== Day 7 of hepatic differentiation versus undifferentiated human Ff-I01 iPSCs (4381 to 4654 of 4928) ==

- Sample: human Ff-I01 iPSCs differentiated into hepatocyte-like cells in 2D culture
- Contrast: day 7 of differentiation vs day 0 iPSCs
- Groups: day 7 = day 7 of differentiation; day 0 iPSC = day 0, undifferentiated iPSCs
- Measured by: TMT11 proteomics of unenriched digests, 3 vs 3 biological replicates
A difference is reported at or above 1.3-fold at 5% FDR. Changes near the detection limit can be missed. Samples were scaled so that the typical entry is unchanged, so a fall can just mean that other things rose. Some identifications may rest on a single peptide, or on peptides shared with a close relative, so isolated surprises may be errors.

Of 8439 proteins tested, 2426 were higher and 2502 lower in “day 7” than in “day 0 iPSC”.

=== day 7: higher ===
- CSTF2T, Cleavage stimulation factor subunit 2 tau variant — 1.4×
- CD320, CD320 antigen — 1.4×
- RXRA, Retinoic acid receptor RXR-alpha — 1.4×
- LSS, Lanosterol synthase — 1.4×
- OTULINL, Inactive ubiquitin thioesterase OTULINL — 1.4×
- EXOSC10, Exosome complex component 10 — 1.4×
- ABCD3, ATP-binding cassette sub-family D member 3 — 1.4×
- NIP7, 60S ribosome subunit biogenesis protein NIP7 homolog — 1.4×
- SNRNP48, U11/U12 small nuclear ribonucleoprotein 48 kDa protein — 1.4×
- PHF5A, PHD finger-like domain-containing protein 5A — 1.4×
- AIFM2, Ferroptosis suppressor protein 1 — 1.4×
- COG3, Conserved oligomeric Golgi complex subunit 3 — 1.4×
- PKM, Pyruvate kinase PKM — 1.4×
- ETFB, Electron transfer flavoprotein subunit beta — 1.4×
- LDAH, UPF0554 protein C2orf43 — 1.4×
- SFXN4, Sideroflexin-4 — 1.4×
- ATP5J2-PTCD1, Pentatricopeptide repeat-containing protein 1, mitochondrial — 1.4×
- ACVR1B, Activin receptor type-1B — 1.4×
- PITRM1, Presequence protease, mitochondrial — 1.4×
- ZNF460, Zinc finger protein 460 — 1.4×
- HNRNPUL2, Heterogeneous nuclear ribonucleoprotein U-like protein 2 — 1.4×
- PDIA3, Protein disulfide-isomerase A3 — 1.4×
- SRBD1, S1 RNA-binding domain-containing protein 1 — 1.4×
- DLG3, Disks large homolog 3 — 1.4×
- SYNGR1, Synaptogyrin-1 — 1.4×
- NHP2, H/ACA ribonucleoprotein complex subunit 2 — 1.4×
- RBM33, RNA-binding protein 33 — 1.4×
- LENG8, Leukocyte receptor cluster member 8 — 1.4×
- PTP4A1, Protein tyrosine phosphatase type IVA 1 — 1.4×
- MYO19, Unconventional myosin-XIX — 1.4×
- VANGL2, Vang-like protein 2 — 1.4×
- HMGA2, High mobility group protein HMGI-C — 1.4×
- FSCN1, Fascin — 1.4×
- MRPS25, Small ribosomal subunit protein mS25 — 1.4×
- MIX23, Protein MIX23 — 1.4×
- RIGI, Antiviral innate immune response receptor RIG-I — 1.4×
- MEGF8, Multiple epidermal growth factor-like domains protein 8 — 1.4×
- COG8, Conserved oligomeric Golgi complex subunit 8 — 1.4×
- RAC3, Ras-related C3 botulinum toxin substrate 3 — 1.4×
- SCAF11, Protein SCAF11 — 1.4×
- ATP6V1F, V-type proton ATPase subunit F — 1.4×
- MFF, Mitochondrial fission factor — 1.4×
- BCAS2, Pre-mRNA-splicing factor SPF27 — 1.4×
- NUPL1, Nucleoporin p58/p45 — 1.4×
- DTNA, Dystrobrevin alpha — 1.4×
- SLC12A2, Solute carrier family 12 member 2 — 1.4×
- HNRNPF, Heterogeneous nuclear ribonucleoprotein F — 1.4×
- LSM8, U6 snRNA-associated Sm-like protein LSm8 — 1.4×
- CDKN2AIP, CDKN2A-interacting protein — 1.4×
- ERO1B, ERO1-like protein beta — 1.4×
- SETD1B, Histone-lysine N-methyltransferase SETD1B — 1.4×
- SUGP2, SURP and G-patch domain-containing protein 2 — 1.4×
- FAM50A, Protein FAM50A — 1.4×
- ATAD2B, ATPase family AAA domain-containing protein 2B — 1.4×
- ACAA2, 3-ketoacyl-CoA thiolase, mitochondrial — 1.4×
- COG4, Conserved oligomeric Golgi complex subunit 4 — 1.4×
- DHX9, ATP-dependent RNA helicase A — 1.4×
- METTL15, 12S rRNA N(4)-cytidine methyltransferase METTL15 — 1.4×
- GTF2H3, General transcription factor IIH subunit 3 — 1.4×
- TP53BP2, Apoptosis-stimulating of p53 protein 2 — 1.4×
- ALPK3, Alpha-protein kinase 3 — 1.4×
- GATA4, Transcription factor GATA-4 — 1.4×
- PHRF1, PHD and RING finger domain-containing protein 1 — 1.4×
- NSMCE1, Non-structural maintenance of chromosomes element 1 homolog — 1.4×
- BCL2L2, Bcl-2-like protein 2 — 1.4×
- NDUFA7, NADH dehydrogenase [ubiquinone] 1 alpha subcomplex subunit 7 — 1.4×
- NABP2, SOSS complex subunit B1 — 1.4×
- MCUR1, Mitochondrial calcium uniporter regulator 1 — 1.4×
- RAB11FIP5, Rab11 family-interacting protein 5 — 1.4×
- WDR18, WD repeat-containing protein 18 — 1.4×
- REXO4, RNA exonuclease 4 — 1.4×
- SUPV3L1, ATP-dependent RNA helicase SUPV3L1, mitochondrial — 1.4×
- PARS2, Probable proline--tRNA ligase, mitochondrial — 1.4×
- RERE, Arginine-glutamic acid dipeptide repeats protein — 1.4×
- AGK, Acylglycerol kinase, mitochondrial — 1.4×
- MAD1L1, Mitotic spindle assembly checkpoint protein MAD1 — 1.4×
- MRPS18C, Small ribosomal subunit protein bS18m — 1.4×
- RARS2, Probable arginine--tRNA ligase, mitochondrial — 1.4×
- DHX33, ATP-dependent RNA helicase DHX33 — 1.4×
- STX18, Syntaxin-18 — 1.4×
- SMU1, WD40 repeat-containing protein SMU1 — 1.4×
- RNF113A, E3 ubiquitin-protein ligase RNF113A — 1.4×
- GCC1, GRIP and coiled-coil domain-containing protein 1 — 1.4×
- MLLT1, Protein ENL — 1.4×
- LRRC8A, Volume-regulated anion channel subunit LRRC8A — 1.4×
- UBTF, Nucleolar transcription factor 1 — 1.4×
- TJP1, Tight junction protein ZO-1 — 1.4×
- GRPEL1, GrpE protein homolog 1, mitochondrial — 1.4×
- DOCK6, Dedicator of cytokinesis protein 6 — 1.4×
- SMC6, Structural maintenance of chromosomes protein 6 — 1.4×
- MRPL46, Large ribosomal subunit protein mL46 — 1.4×
- ATP1A1, Sodium/potassium-transporting ATPase subunit alpha-1 — 1.4×
- BLOC1S1, Biogenesis of lysosome-related organelles complex 1 subunit 1 — 1.4×
- HDAC1, Histone deacetylase 1 — 1.4×
- PHF3, PHD finger protein 3 — 1.4×
- MRRF, Ribosome-recycling factor, mitochondrial — 1.4×
- CNN3, Calponin-3 — 1.4×
- STK11IP, Serine/threonine-protein kinase 11-interacting protein — 1.4×
- EXOC8, Exocyst complex component 8 — 1.4×
- NDUFV2, NADH dehydrogenase [ubiquinone] flavoprotein 2, mitochondrial — 1.4×
- NUDT11, Diphosphoinositol polyphosphate phosphohydrolase 3-beta — 1.4×
- SVIL, Supervillin — 1.4×
- MTA2, Metastasis-associated protein MTA2 — 1.4×
- COX16, Cytochrome c oxidase assembly protein COX16 homolog, mitochondrial — 1.4×
- MGA, MAX gene-associated protein — 1.4×
- RPRD1B, Regulation of nuclear pre-mRNA domain-containing protein 1B — 1.4×
- CHCHD6, MICOS complex subunit MIC25 — 1.4×
- MRPL28, 39S ribosomal protein L28, mitochondrial — 1.4×
- C1D, Nuclear nucleic acid-binding protein C1D — 1.4×
- GLYR1, Cytokine-like nuclear factor N-PAC — 1.4×
- ALDH5A1, Succinate-semialdehyde dehydrogenase, mitochondrial — 1.4×
- ILF3, Interleukin enhancer-binding factor 3 — 1.4×
- GNPTG, N-acetylglucosamine-1-phosphotransferase subunit gamma — 1.4×
- UQCRB, Cytochrome b-c1 complex subunit 7 — 1.4×
- WBP11, WW domain-binding protein 11 — 1.4×
- PDP1, [Pyruvate dehydrogenase [acetyl-transferring]]-phosphatase 1, mitochondrial — 1.4×
- ATF7, Cyclic AMP-dependent transcription factor ATF-7 — 1.4×
- PIPSL, Putative PIP5K1A and PSMD4-like protein — 1.4×
- PARD3, Partitioning defective 3 homolog — 1.4×
- CBLL1, E3 ubiquitin-protein ligase Hakai — 1.4×
- TLN2, Talin-2 — 1.4×
- RANBP6, Ran-binding protein 6 — 1.4×
- SLC25A4, ADP/ATP translocase 1 — 1.4×
- CRAT, Carnitine O-acetyltransferase — 1.4×
- CIP29, DnaJ homolog subfamily C member 14 — 1.4×
- PLEKHA6, Pleckstrin homology domain-containing family A member 6 — 1.4×
- ERBIN, Erbin — 1.4×
- MRPL53, Large ribosomal subunit protein mL53 — 1.4×
- ZMYND11, Zinc finger MYND domain-containing protein 11 — 1.4×
- NDUFC2, NADH dehydrogenase [ubiquinone] 1 subunit C2 — 1.4×
- MCM3AP, Germinal-center associated nuclear protein — 1.4×
- CREB1, Cyclic AMP-responsive element-binding protein 1 — 1.4×
- WDR74, WD repeat-containing protein 74 — 1.4×
- ZNF281, Zinc finger protein 281 — 1.4×
- POLDIP2, Polymerase delta-interacting protein 2 — 1.4×
- SMCR8, Guanine nucleotide exchange protein SMCR8 — 1.4×
- POLR2J1, DNA-directed RNA polymerase II subunit RPB11-a — 1.4×

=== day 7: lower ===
- WIPI2, WD repeat domain phosphoinositide-interacting protein 2 — 1.5×
- ACTR1B, Beta-centractin — 1.5×
- HMGB3, High mobility group protein B3 — 1.5×
- BRCC3, Lys-63-specific deubiquitinase BRCC36 — 1.5×
- MSH3, DNA mismatch repair protein Msh3 — 1.5×
- GSKIP, GSK3B-interacting protein — 1.5×
- PPP1CC, Serine/threonine-protein phosphatase — 1.5×
- TSSC1, Protein TSSC1 — 1.5×
- EIF2S3, Eukaryotic translation initiation factor 2 subunit 3 — 1.5×
- SIPA1L1, Signal-induced proliferation-associated 1-like protein 1 — 1.5×
- KATNA1, Katanin p60 ATPase-containing subunit A1 — 1.5×
- UBE2V1, Ubiquitin-conjugating enzyme E2 variant 1 — 1.5×
- TUBGCP2, Gamma-tubulin complex component 2 — 1.5×
- RUFY3, Protein RUFY3 — 1.5×
- GABPA, GA-binding protein alpha chain — 1.5×
- RO60, RNA-binding protein RO60 — 1.5×
- IQGAP1, Ras GTPase-activating-like protein IQGAP1 — 1.5×
- SIPA1, Signal-induced proliferation-associated protein 1 — 1.5×
- LRSAM1, E3 ubiquitin-protein ligase LRSAM1 — 1.5×
- BCKDK, [3-methyl-2-oxobutanoate dehydrogenase [lipoamide]] kinase, mitochondrial — 1.5×
- SMG7, Protein SMG7 — 1.5×
- LTN1, E3 ubiquitin-protein ligase listerin — 1.5×
- DERA, Deoxyribose-phosphate aldolase — 1.5×
- PTRHD1, Putative peptidyl-tRNA hydrolase PTRHD1 — 1.5×
- AKT2, non-specific serine/threonine protein kinase — 1.5×
- SMAP, Small acidic protein — 1.5×
- MCTS1, Malignant T-cell-amplified sequence 1 — 1.5×
- C2CD5, C2 domain-containing protein 5 — 1.5×
- RPLP2, Large ribosomal subunit protein P2 — 1.5×
- USP16, Ubiquitin carboxyl-terminal hydrolase 16 — 1.5×
- MAML1, Mastermind-like protein 1 — 1.5×
- PRKCZ, Protein kinase C zeta type — 1.5×
- CXorf38, Uncharacterized protein CXorf38 — 1.5×
- SEC23B, Protein transport protein Sec23B — 1.5×
- ATHL1, Acid trehalase-like protein 1 — 1.5×
- COMMD6, COMM domain-containing protein 6 — 1.5×
- TBPL1, TATA box-binding protein-like 1 — 1.5×
- ABI1, Abl interactor 1 — 1.4×
- CNOT9, CCR4-NOT transcription complex subunit 9 — 1.4×
- RUVBL1, RuvB-like 1 — 1.4×
- RPL9, Large ribosomal subunit protein uL6 — 1.4×
- ERAP1, Endoplasmic reticulum aminopeptidase 1 — 1.4×
- ATP6V1C1, V-type proton ATPase subunit C 1 — 1.4×
- FIG4, Polyphosphoinositide phosphatase — 1.4×
- CPS1, Carbamoyl-phosphate synthase [ammonia], mitochondrial — 1.4×
- NUBP2, Cytosolic Fe-S cluster assembly factor NUBP2 — 1.4×
- ABR, Active breakpoint cluster region-related protein — 1.4×
- LRCH3, DISP complex protein LRCH3 — 1.4×
- GDAP1, Ganglioside-induced differentiation-associated protein 1 — 1.4×
- RUVBL2, RuvB-like 2 — 1.4×
- UGCG, Ceramide glucosyltransferase — 1.4×
- HSF1, Heat shock factor protein 1 — 1.4×
- C9orf78, Splicing factor C9orf78 — 1.4×
- CBX5, Chromobox protein homolog 5 — 1.4×
- TBK1, Serine/threonine-protein kinase TBK1 — 1.4×
- PUS3, tRNA pseudouridine(38/39) synthase — 1.4×
- RTTN, Rotatin — 1.4×
- QRICH1, Transcriptional regulator QRICH1 — 1.4×
- GRB10, Growth factor receptor-bound protein 10 — 1.4×
- HOOK2, Protein Hook homolog 2 — 1.4×
- TRAPPC9, Trafficking protein particle complex subunit 9 — 1.4×
- MPDZ, Multiple PDZ domain protein — 1.4×
- ZNF462, Zinc finger protein 462 — 1.4×
- MTMR9, Myotubularin-related protein 9 — 1.4×
- NR3C1, Glucocorticoid receptor — 1.4×
- SARS1, Serine--tRNA ligase, cytoplasmic — 1.4×
- MINK1, Misshapen-like kinase 1 — 1.4×
- ASS1, Argininosuccinate synthase — 1.4×
- USO1, General vesicular transport factor p115 — 1.4×
- HAUS3, HAUS augmin-like complex subunit 3 — 1.4×
- HEATR5B, HEAT repeat-containing protein 5B — 1.4×
- ACADSB, Short/branched chain specific acyl-CoA dehydrogenase, mitochondrial — 1.4×
- DNAJC21, DnaJ homolog subfamily C member 21 — 1.4×
- MEAK7, MTOR-associated protein MEAK7 — 1.4×
- UBA2, SUMO-activating enzyme subunit 2 — 1.4×
- MAPK14, Mitogen-activated protein kinase 14 — 1.4×
- LYPLA1, Acyl-protein thioesterase 1 — 1.4×
- MTERF3, Transcription termination factor 3, mitochondrial — 1.4×
- GTF2E1, General transcription factor IIE subunit 1 — 1.4×
- NCAPD3, Condensin-2 complex subunit D3 — 1.4×
- TRIM56, E3 ubiquitin-protein ligase TRIM56 — 1.4×
- GIGYF1, GRB10-interacting GYF protein 1 — 1.4×
- NCOR2, Nuclear receptor corepressor 2 — 1.4×
- MAP2K7, Dual specificity mitogen-activated protein kinase kinase 7 — 1.4×
- UNC119, Protein unc-119 homolog A — 1.4×
- UCK1, Uridine-cytidine kinase 1 — 1.4×
- RPUSD3, Mitochondrial mRNA pseudouridine synthase RPUSD3 — 1.4×
- AIMP2, Aminoacyl tRNA synthase complex-interacting multifunctional protein 2 — 1.4×
- RARS1, Arginine--tRNA ligase, cytoplasmic — 1.4×
- XIAP, E3 ubiquitin-protein ligase XIAP — 1.4×
- GBE1, 1,4-alpha-glucan-branching enzyme — 1.4×
- GEMIN2, Gem-associated protein 2 — 1.4×
- FAHD2A, Oxaloacetate tautomerase FAHD2A, mitochondrial — 1.4×
- INPPL1, Phosphatidylinositol 3,4,5-trisphosphate 5-phosphatase 2 — 1.4×
- TFCP2, Alpha-globin transcription factor CP2 — 1.4×
- HSPA8, Heat shock cognate 71 kDa protein — 1.4×
- UBQLN2, Ubiquilin-2 — 1.4×
- KLC1, Kinesin light chain 1 — 1.4×
- AMT, Aminomethyltransferase, mitochondrial — 1.4×
- UHRF2, E3 ubiquitin-protein ligase UHRF2 — 1.4×
- MICALL1, MICAL-like protein 1 — 1.4×
- WRAP53, Telomerase Cajal body protein 1 — 1.4×
- BLTP3B, Bridge-like lipid transfer protein family member 3B — 1.4×
- MOB4, MOB-like protein phocein — 1.4×
- SEPTIN9, Septin-9 — 1.4×
- LZIC, Protein LZIC — 1.4×
- CAPZA2, F-actin-capping protein subunit alpha-2 — 1.4×
- CCDC53, WASH complex subunit CCDC53 — 1.4×
- CPSF6, Cleavage and polyadenylation specificity factor subunit 6 — 1.4×
- YKT6, Synaptobrevin homolog YKT6 — 1.4×
- PUM1, Pumilio homolog 1 — 1.4×
- VPS53, Vacuolar protein sorting-associated protein 53 homolog — 1.4×
- CTNNAL1, Alpha-catulin — 1.4×
- NDUFAF3, NADH dehydrogenase [ubiquinone] 1 alpha subcomplex assembly factor 3 — 1.4×
- PSMD11, 26S proteasome non-ATPase regulatory subunit 11 — 1.4×
- AAR2, Protein AAR2 homolog — 1.4×
- FBXL18, F-box/LRR-repeat protein 18 — 1.4×
- PPIL1, Peptidyl-prolyl cis-trans isomerase-like 1 — 1.4×
- PIBF1, Progesterone-induced-blocking factor 1 — 1.4×
- CCDC50, Coiled-coil domain-containing protein 50 — 1.4×
- LRRC14, Leucine-rich repeat-containing protein 14 — 1.4×
- DAGLB, Sn1-specific diacylglycerol lipase beta — 1.4×
- APIP, Methylthioribulose-1-phosphate dehydratase — 1.4×
- LIMS1, LIM and senescent cell antigen-like-containing domain protein 1 — 1.4×
- SSRP1, FACT complex subunit SSRP1 — 1.4×
- ATG101, Autophagy-related protein 101 — 1.4×
- UQCR10, Cytochrome b-c1 complex subunit 9 — 1.4×
- NDUFAF2, NADH dehydrogenase [ubiquinone] 1 alpha subcomplex assembly factor 2 — 1.4×
- ZC3H7B, Zinc finger CCCH domain-containing protein 7B — 1.4×
- EIF4G2, Eukaryotic translation initiation factor 4 gamma 2 — 1.4×
- NUTF2, Nuclear transport factor 2 — 1.4×
- PSMD2, 26S proteasome non-ATPase regulatory subunit 2 — 1.4×
- RECQL, ATP-dependent DNA helicase Q1 — 1.4×
- PSMA7, Proteasome subunit alpha type-7 — 1.4×
- AGFG1, Arf-GAP domain and FG repeat-containing protein 1 — 1.4×
- RBPJ, Recombining binding protein suppressor of hairless — 1.4×
- MRPL42, 39S ribosomal protein L42, mitochondrial — 1.4×